Title: Bordetella pertussis High-affinity branched-chain amino acid transport, ATP-binding protein (livG) [Q7VYP1]

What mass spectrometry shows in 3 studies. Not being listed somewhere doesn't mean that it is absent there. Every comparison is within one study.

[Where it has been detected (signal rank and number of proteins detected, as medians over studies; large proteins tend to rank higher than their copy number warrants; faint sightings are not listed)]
cultured cells	#1200 of 1900 (2 studies, 840 to 1500)

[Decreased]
Bordetella pertussis Tohama I cultured in Steiner-Scholte medium; hfq deletion vs wild type, both in iron-replete medium: quantified only in WT iron-replete (n=4)
Bordetella pertussis Tohama I cultured in Steiner-Scholte medium; hfq deletion vs wild type, both in iron-depleted medium: quantified only in WT iron-depleted (n=4)